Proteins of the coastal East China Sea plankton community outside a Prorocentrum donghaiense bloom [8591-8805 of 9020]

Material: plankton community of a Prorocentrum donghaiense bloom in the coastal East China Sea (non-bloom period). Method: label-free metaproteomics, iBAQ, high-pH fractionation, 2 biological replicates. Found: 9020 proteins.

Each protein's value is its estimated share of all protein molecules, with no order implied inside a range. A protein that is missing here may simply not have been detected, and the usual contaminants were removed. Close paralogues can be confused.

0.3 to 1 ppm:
id,description,matched species
CL10372.Contig3_All,1-577 77 1807 hypothetical protein SORBIDRAFT_08g023260,Sorghum bicolor
CL10594.Contig2_All,1-463 81 1469 EPSP synthase,Emiliania huxleyi
CL11278.Contig2_All,1-936 68 2875 conserved hypothetical protein,Phytophthora infestans
CL1199.Contig3_All,1-1461 11 4393 hypothetical protein H310_06526,Aphanomyces invadans
CL12732.Contig7_All,,Brassica napus
CL12836.Contig3_All,1-1209 135 3761 flagellar associated protein,Chlamydomonas reinhardtii
CL13310.Contig1_All,1-223 117 785 predicted protein,Thalassiosira pseudonana
CL14442.Contig3_All,1-537 138 1748 hypothetical protein AURANDRAFT_22237,Aureococcus anophagefferens
CL15104.Contig1_All,,Oryza sativa
CL15235.Contig2_All,1-851 259 2811 RmlC-like jelly roll fold,Ostreococcus tauri
CL16185.Contig1_All,,
CL16323.Contig1_All,1-499 64 1560 predicted protein,Ostreococcus lucimarinus
CL1725.Contig7_All,1-878 302 2935 hypothetical protein VOLCADRAFT_75431,Volvox carteri
CL17445.Contig5_All,1-1335 135 4139 hypothetical protein VOLCADRAFT_78980,Volvox carteri
CL17659.Contig1_All,1-933 77 2875 predicted protein,Physcomitrella patens
CL196.Contig3_All,1-513 442 1980 hypothetical protein EMIHUDRAFT_96457,Emiliania huxleyi
CL20556.Contig3_All,1-357 223 1293 epoxide hydrolase 2,Zea mays
CL20594.Contig3_All,1-1524 405 4976 hypothetical protein COCSUDRAFT_65575,Coccomyxa subellipsoidea
CL2084.Contig2_All,"1-454 320 1681 glucosylceramidase, putative",Phytophthora infestans
CL21915.Contig2_All,1-413 2711 3949 PREDICTED: ATP-dependent 6-phosphofructokinase 7-like,Zea mays
CL22486.Contig1_All,1-378 364 1497 hypothetical protein MIMGU_mgv1a007526mg,Erythranthe guttata
CL23398.Contig1_All,1-768 53 2356 anthranilate synthase,Nannochloropsis gaditana
CL235.Contig1_All,1-260 1 780 mitochondrial ubiquinol cytochrome c reductase reiske Fe-S,Karlodinium veneficum
CL24118.Contig5_All,1-1751 123 5375 hypothetical protein F442_09842,Phytophthora parasitica
CL24657.Contig6_All,1-789 605 2971 hypothetical protein NGA_0047702,Nannochloropsis gaditana
CL2722.Contig2_All,1-267 181 981 hypothetical protein GUITHDRAFT_91497,Guillardia theta
CL2834.Contig5_All,1-542 1133 2758 hypothetical protein GUITHDRAFT_163417,Guillardia theta
CL28503.Contig3_All,1-517 398 1948 mercuric reductase,Aureococcus anophagefferens
CL28532.Contig4_All,1-1041 159 3281 hypothetical protein SPRG_14450,Saprolegnia parasitica
CL28609.Contig2_All,1-1026 193 3270 nicotinamide nucleotide transhydrogenase,Acetabularia acetabulum
CL28912.Contig1_All,1-403 9 1217 hypothetical protein SORBIDRAFT_01g050020,Sorghum bicolor
CL2894.Contig2_All,"1-463 8 1396 hypothetical protein THAOC_18873, partial",Thalassiosira oceanica
CL29802.Contig2_All,1-701 1858 3960 predicted protein,Physcomitrella patens
CL29806.Contig1_All,1-2118 97 6450 PREDICTED: glutamate synthase 1,Vitis vinifera
CL30903.Contig2_All,1-433 164 1462 hypothetical protein H310_08494,Aphanomyces invadans
CL3124.Contig4_All,1-354 185 1246 predicted protein,Thalassiosira pseudonana
CL31445.Contig2_All,1-141 302 724 hypothetical protein EMIHUDRAFT_365087,Emiliania huxleyi
CL35687.Contig2_All,"1-502 63 1568 predicted protein, partial",Micromonas sp. RCC299
CL3591.Contig16_All,1-72 18 233 Histone H4,Morus notabilis
CL35970.Contig5_All,,Brassica napus
CL36053.Contig1_All,1-433 2 1300 hypothetical protein EMIHUDRAFT_450620,Emiliania huxleyi
CL36827.Contig1_All,1-805 62 2476 conserved unknown protein,Ectocarpus siliculosus
CL37308.Contig2_All,1-839 19 2535 hypothetical protein SPRG_05399,Saprolegnia parasitica
CL37455.Contig3_All,1-278 35 868 predicted protein,Thalassiosira pseudonana
CL37737.Contig2_All,1-603 2 1810 PREDICTED: putative phagocytic receptor 1b,Eucalyptus grandis
CL3886.Contig2_All,1-278 85 918 hypothetical protein GUITHDRAFT_139973,Guillardia theta
CL39763.Contig2_All,1-461 118 1500 hypothetical protein PHYSODRAFT_542020,Phytophthora sojae
CL40885.Contig2_All,1-110 34 363 hypothetical protein THAOC_05490,Thalassiosira oceanica
CL41448.Contig2_All,1-1036 903 4010 predicted protein,Hordeum vulgare
CL42409.Contig3_All,1-184 107 658 RNA recognition motif protein,Karlodinium veneficum
CL42542.Contig2_All,1-609 3040 4866 unnamed protein product,Blastocystis hominis
CL4523.Contig1_All,1-583 64 1812 hypothetical protein EMIHUDRAFT_197239,Emiliania huxleyi
CL45607.Contig3_All,1-406 10 1227 hypothetical protein PHYSODRAFT_552420,Phytophthora sojae
CL48730.Contig2_All,1-134 48 449 hypothetical protein THAOC_09685,Thalassiosira oceanica
CL48889.Contig1_All,1-321 122 1084 unnamed protein product,Blastocystis hominis
CL49877.Contig2_All,1-482 83 1528 predicted protein,Ostreococcus lucimarinus
CL50853.Contig2_All,1-713 3141 5279 hypothetical protein OsJ_09005,Oryza sativa
CL52029.Contig1_All,1-347 93 1133 hypothetical protein GUITHDRAFT_108818,Guillardia theta
CL52179.Contig2_All,1-302 1176 2081 predicted protein,Thalassiosira pseudonana
CL53711.Contig1_All,1-392 2 1177 hypothetical protein THAOC_19951,Thalassiosira oceanica
CL53800.Contig2_All,1-192 698 1273 hypothetical protein THAOC_03522,Thalassiosira oceanica
CL53843.Contig2_All,"1-333 92 1090 PREDICTED: ribose-phosphate pyrophosphokinase 5, chloroplastic",Brassica rapa
CL53849.Contig3_All,1-589 851 2617 predicted protein,Bathycoccus prasinos
CL54114.Contig1_All,1-465 264 1658 aspartate kinase,Cyanidioschyzon merolae
CL54197.Contig4_All,1-1610 4 4833 axonemal 1-beta dynein heavy chain dynein heavy chain,Ectocarpus siliculosus
CL56575.Contig1_All,"1-282 1 846 dtdp-glucose 4,6-dehydratase",Thalassiosira pseudonana
CL5714.Contig2_All,"1-739 108 2324 Importin-beta, N-terminal domain",Ostreococcus tauri
CL57706.Contig4_All,1-1022 159 3224 ubiquitin activating enzyme 2,Thalassiosira pseudonana
CL58000.Contig2_All,1-787 729 3089 hypothetical protein EMIHUDRAFT_433216,Emiliania huxleyi
CL5897.Contig2_All,1-519 330 1886 hypothetical protein AURANDRAFT_71340,Aureococcus anophagefferens
CL61498.Contig2_All,1-265 1 795 predicted protein,Thalassiosira pseudonana
CL61623.Contig2_All,1-489 9 1475 predicted protein,Micromonas pusilla
CL6298.Contig2_All,1-516 242 1789 predicted protein,Physcomitrella patens
CL63047.Contig2_All,1-517 179 1729 predicted protein,Micromonas sp. RCC299
CL66071.Contig1_All,1-770 103 2412 conserved unknown protein,Ectocarpus siliculosus
CL67172.Contig1_All,1-455 164 1528 predicted protein,Micromonas sp. RCC299
CL67484.Contig6_All,1-285 1 855 hypothetical protein,Amphidinium carterae
CL67648.Contig2_All,1-606 213 2030 predicted protein,Micromonas sp. RCC299
CL68197.Contig2_All,1-140 70 489 hypothetical protein EMIHUDRAFT_455093,Emiliania huxleyi
CL68761.Contig2_All,1-403 27 1235 argininosuccinate synthase,Emiliania huxleyi
CL7396.Contig6_All,1-199 114 710 COP-II coat subunit,Chlamydomonas reinhardtii
CL7618.Contig8_All,1-1689 100 5166 hypothetical protein L915_08423,Phytophthora parasitica
CL8030.Contig4_All,1-142 20 445 hypothetical protein PHYSODRAFT_353474,Phytophthora sojae
CL8187.Contig2_All,1-886 65 2722 predicted protein,Physcomitrella patens
CL8334.Contig3_All,1-814 207 2648 light-harvesting polyprotein precursor,Amphidinium carterae
CL8697.Contig2_All,1-794 53 2434 predicted protein,Thalassiosira pseudonana
CL8828.Contig2_All,1-790 79 2448 hypothetical protein PPTG_05080,Phytophthora parasitica
CL9039.Contig3_All,"1-428 179 1462 PREDICTED: alternative NAD(P)H dehydrogenase 2, mitochondrial-like",Fragaria vesca
CL9227.Contig5_All,1-865 1726 4320 hypothetical protein PHAVU_006G166700g,Phaseolus vulgaris
CL9300.Contig1_All,1-509 18 1544 hypothetical protein EMIHUDRAFT_74740,Emiliania huxleyi
Unigene100357_All,1-639 229 2145 unnamed protein product,Coffea canephora
Unigene100501_All,1-458 86 1459 PREDICTED: protein fluG isoform X2,Nelumbo nucifera
Unigene101268_All,1-542 27 1652 Acyl-CoA dehydrogenase/oxidase C-terminal,Ostreococcus tauri
Unigene101609_All,1-622 236 2101 hypothetical protein AURANDRAFT_71657,Aureococcus anophagefferens
Unigene102644_All,1-261 94 876 tropinone reductase,Emiliania huxleyi
Unigene103953_All,1-210 340 969 PREDICTED: diacylglycerol O-acyltransferase 2-like,Oryza brachyantha
Unigene104083_All,"1-269 216 1022 hypothetical protein AURANDRAFT_4283, partial",Aureococcus anophagefferens
Unigene104530_All,1-313 62 1000 hypothetical protein GUITHDRAFT_132400,Guillardia theta
Unigene104744_All,1-267 33 833 unnamed protein product,Chondrus crispus
Unigene104772_All,1-344 230 1261 NADPH:quinone oxidoreductase,Ectocarpus siliculosus
Unigene106442_All,,
Unigene107195_All,1-111 228 560 PREDICTED: FKBP-type peptidyl-prolyl cis-trans isomerase FkpA-like,Cucumis sativus
Unigene108791_All,1-279 2 838 hypothetical protein H310_00980,Aphanomyces invadans
Unigene114345_All,1-747 53 2293 predicted protein,Thalassiosira pseudonana
Unigene118007_All,1-499 1259 2755 plasma membrane Na+/H+ transporter,Distichlis spicata
Unigene118592_All,1-871 76 2688 hypothetical protein F441_21725,Phytophthora parasitica
Unigene119826_All,1-520 100 1659 poly -specific ribonuclease parn,Nannochloropsis gaditana
Unigene120311_All,1-334 86 1087 hypothetical protein EMIHUDRAFT_101236,Emiliania huxleyi
Unigene120355_All,1-305 89 1003 hypothetical protein EMIHUDRAFT_450894,Emiliania huxleyi
Unigene121883_All,,
Unigene1319_All,1-918 2405 5158 hypothetical protein F442_19231,Phytophthora parasitica
Unigene137433_All,1-701 138 2240 hypothetical protein SDRG_05315,Saprolegnia diclina
Unigene137993_All,1-778 4 2337 hypothetical protein GUITHDRAFT_165607,Guillardia theta
Unigene138099_All,1-362 83 1168 predicted protein,Micromonas sp. RCC299
Unigene138628_All,1-295 280 1164 hypothetical protein AURANDRAFT_26139,Aureococcus anophagefferens
Unigene138818_All,1-383 13 1161 hypothetical protein AURANDRAFT_71581,Aureococcus anophagefferens
Unigene139243_All,,
Unigene139900_All,1-303 3 911 calcium-dependent protein kinase,Nannochloropsis gaditana
Unigene141829_All,1-150 6 455 hypothetical protein SDRG_13298,Saprolegnia diclina
Unigene142502_All,1-261 26 808 predicted protein,Micromonas sp. RCC299
Unigene143624_All,1-222 279 944 hypothetical protein VOLCADRAFT_104328,Volvox carteri
Unigene1455_All,1-625 131 2005 unnamed protein product,Blastocystis hominis
Unigene156379_All,1-283 112 960 PREDICTED: hypersensitive-induced response protein 1-like,Nicotiana sylvestris
Unigene156830_All,1-384 91 1242 cell surface protein p43,Lingulodinium polyedrum
Unigene157218_All,1-1087 77 3337 hypothetical protein PHYSODRAFT_253216,Phytophthora sojae
Unigene157309_All,,Brassica napus
Unigene157542_All,1-1184 130 3681 PREDICTED: structural maintenance of chromosomes protein 3-like,Pyrus x
Unigene158346_All,1-342 83 1108 cpk18 calcium-dependent protein kinase,Physcomitrella patens
Unigene159060_All,"1-159 319 795 hypothetical protein CHLNCDRAFT_25450, partial",Chlorella variabilis
Unigene159158_All,1-578 2 1735 hypothetical protein EMIHUDRAFT_416312,Emiliania huxleyi
Unigene159317_All,1-277 35 865 hypothetical protein EMIHUDRAFT_116827,Emiliania huxleyi
Unigene159494_All,1-450 219 1568 hypothetical protein EMIHUDRAFT_453232,Emiliania huxleyi
Unigene159867_All,1-628 73 1956 hypothetical protein SDRG_09841,Saprolegnia diclina
Unigene160831_All,1-121 29 391 hypothetical protein EMIHUDRAFT_232388,Emiliania huxleyi
Unigene162607_All,"1-607 3 1823 peptidase, putative",Phytophthora infestans
Unigene162840_All,"1-273 152 970 hypothetical protein H257_18892, partial",Aphanomyces astaci
Unigene1631_All,1-468 154 1557 hypothetical protein GUITHDRAFT_164774,Guillardia theta
Unigene163269_All,1-377 166 1296 formaldehyde dehydrogenase,Chlamydomonas reinhardtii
Unigene168959_All,1-564 26 1717 predicted protein,Thalassiosira pseudonana
Unigene1753_All,"1-570 444 2153 hypothetical protein AURANDRAFT_903, partial",Aureococcus anophagefferens
Unigene175706_All,1-272 541 1356 hypothetical protein AURANDRAFT_70874,Aureococcus anophagefferens
Unigene176023_All,1-527 380 1960 Phosphoenolpyruvate carboxykinase,Auxenochlorella protothecoides
Unigene176186_All,"1-469 67 1473 V-type proton ATPase subunit B, isoform",Aphanomyces invadans
Unigene177356_All,1-1031 242 3334 nucleolar protein 6 putative,Albugo laibachii
Unigene178240_All,"1-363 923 2011 fructose-2,6-bisphophatase",Emiliania huxleyi
Unigene178314_All,1-776 310 2637 putative transketolase,Emiliania huxleyi
Unigene179428_All,1-517 75 1625 predicted protein,Physcomitrella patens
Unigene181282_All,1-245 70 804 hypothetical protein GUITHDRAFT_110084,Guillardia theta
Unigene192555_All,1-483 41 1489 hypothetical protein THAOC_15991,Thalassiosira oceanica
Unigene1946_All,1-278 761 1594 mitochondrial substrate carrier,Volvox carteri
Unigene1950_All,1-658 719 2692 salt overly sensitive 1,Cochlearia hollandica
Unigene21346_All,1-560 110 1789 predicted protein,Phaeodactylum tricornutum
Unigene21738_All,"1-418 873 2126 hypothetical protein EMIHUDRAFT_53066, partial",Emiliania huxleyi
Unigene2178_All,1-371 186 1298 glutathione S-transferase,Chlamydomonas reinhardtii
Unigene21866_All,"1-1152 295 3750 hydrolase, hydrolyzing O-glycosyl compounds",Arabidopsis lyrata
Unigene24052_All,1-916 8 2755 hypothetical protein GUITHDRAFT_97713,Guillardia theta
Unigene24154_All,1-393 57 1235 isoform a,Nannochloropsis gaditana
Unigene2474_All,1-344 99 1130 2-nitropropane dioxygenase,Gossypium hirsutum
Unigene25670_All,1-170 65 574 hypothetical protein SPRG_03152,Saprolegnia parasitica
Unigene2785_All,1-531 10 1602 PREDICTED: ubiquitin carboxyl-terminal hydrolase 10-A-like,Pyrus x
Unigene3144_All,1-444 307 1638 hypothetical protein THAOC_36235,Thalassiosira oceanica
Unigene324715_All,1-120 23 382 hypothetical protein PHAVU_007G225200g,Phaseolus vulgaris
Unigene328_All,1-778 95 2428 ribonucleotide reductase large chain subunit,Ectocarpus siliculosus
Unigene34028_All,1-189 5 571 60S ribosomal protein,Aphanomyces astaci
Unigene3447_All,1-309 14 940 atp-dependent -nad h-hydrate dehydratase,Nannochloropsis gaditana
Unigene39590_All,,Brassica napus
Unigene41456_All,1-922 85 2850 Importin-9,Auxenochlorella protothecoides
Unigene41546_All,1-107 136 456 predicted protein,Micromonas sp. RCC299
Unigene41752_All,1-315 18 962 preprotein translocase subunit SecA,Bathycoccus prasinos
Unigene42044_All,1-231 139 831 PREDICTED: myb-like protein X-like,Cicer arietinum
Unigene45678_All,1-340 89 1108 predicted protein,Physcomitrella patens
Unigene46249_All,1-435 189 1493 enolase,Thalassiosira pseudonana
Unigene48523_All,1-268 5 808 hypothetical protein SPRG_06729,Saprolegnia parasitica
Unigene52954_All,1-608 1 1824 light-harvesting polyprotein precursor,Amphidinium carterae
Unigene547529_All,1-301 153 1055 predicted protein,Micromonas sp. RCC299
Unigene55687_All,1-413 175 1413 hypothetical protein CARUB_v10008921mg,Capsella rubella
Unigene61005_All,1-337 45 1055 PREDICTED: UDP-glucose 4-epimerase GEPI48,Phoenix dactylifera
Unigene61560_All,1-325 22 996 hypothetical protein AURANDRAFT_67092,Aureococcus anophagefferens
Unigene61725_All,1-220 913 1572 predicted protein,Micromonas sp. RCC299
Unigene61735_All,1-465 39 1433 hypothetical protein GUITHDRAFT_85427,Guillardia theta
Unigene6240_All,1-503 38 1546 methylmalonate-semialdehyde dehydrogenase (acylating),Aphanomyces astaci
Unigene62972_All,1-514 15 1556 hypothetical protein AURANDRAFT_71620,Aureococcus anophagefferens
Unigene64128_All,1-552 51 1706 conserved unknown protein,Ectocarpus siliculosus
Unigene643201_All,,
Unigene652584_All,1-620 218 2077 predicted protein,Micromonas sp. RCC299
Unigene65530_All,1-351 20 1072 kinesin family member,Galdieria sulphuraria
Unigene65777_All,1-220 59 718 conserved unknown protein,Ectocarpus siliculosus
Unigene69312_All,1-200 15 614 PREDICTED: 60S ribosomal protein L9-like,Cucumis melo
Unigene695279_All,,
Unigene732_All,"1-289 2 868 chloroplast fructose-1,6-bisphosphatase",Lingulodinium polyedrum
Unigene79262_All,1-362 81 1166 alpha-ketoacid dehydrogenase kinase,Coccomyxa subellipsoidea
Unigene79265_All,1-1129 3 3389 hypothetical protein CHLNCDRAFT_137783,Chlorella variabilis
Unigene79534_All,1-1173 15 3533 hypothetical protein AURANDRAFT_71183,Aureococcus anophagefferens
Unigene79829_All,1-546 13 1650 hypothetical protein EMIHUDRAFT_110785,Emiliania huxleyi
Unigene80248_All,1-1032 188 3283 hypothetical protein GUITHDRAFT_143191,Guillardia theta
Unigene80320_All,1-471 490 1902 hypothetical protein JCGZ_10055,Jatropha curcas
Unigene80412_All,1-666 33 2030 TPA_exp: autophagy protein 7,Emiliania huxleyi
Unigene81050_All,1-268 1 804 Dip1-associated protein C,Crypthecodinium cohnii
Unigene81159_All,1-568 217 1920 hypothetical protein AURANDRAFT_21551,Aureococcus anophagefferens
Unigene82526_All,1-472 90 1505 hypothetical protein POPTR_0017s11740g,Populus trichocarpa
Unigene83165_All,1-563 109 1797 predicted protein,Phaeodactylum tricornutum
Unigene84123_All,1-288 143 1006 gamma-tocopherol methyltransferase,Gossypium hirsutum
Unigene890_All,1-1686 2991 8048 fatty acid synthase,Emiliania huxleyi
Unigene9517_All,1-2398 13 7206 hypothetical protein F444_04884,Phytophthora parasitica
Unigene96937_All,"1-307 3 923 hypothetical protein, variant",Aphanomyces astaci
Unigene9725_All,1-423 94 1362 hypothetical protein SDRG_10804,Saprolegnia diclina
Unigene97778_All,1-254 141 902 unknown,Symbiodinium sp. C3
Unigene97947_All,1-523 87 1655 predicted protein,Micromonas sp. RCC299
Unigene98044_All,1-905 1 2715 hypothetical protein THAOC_02285,Thalassiosira oceanica
Unigene98851_All,1-1814 151 5592 DNAdirected RNA polymerase I subunit RPA1 putative,Albugo laibachii
Unigene98855_All,1-621 103 1965 conserved hypothetical protein,Phytophthora infestans
Unigene99535_All,1-419 757 2013 hypothetical protein EMIHUDRAFT_226167,Emiliania huxleyi
Unigene99554_All,1-1020 76 3135 predicted protein,Physcomitrella patens
Unigene99670_All,1-386 1708 2865 hypothetical protein EMIHUDRAFT_462242,Emiliania huxleyi
Unigene99793_All,1-544 19 1650 hypothetical protein F443_08746,Phytophthora parasitica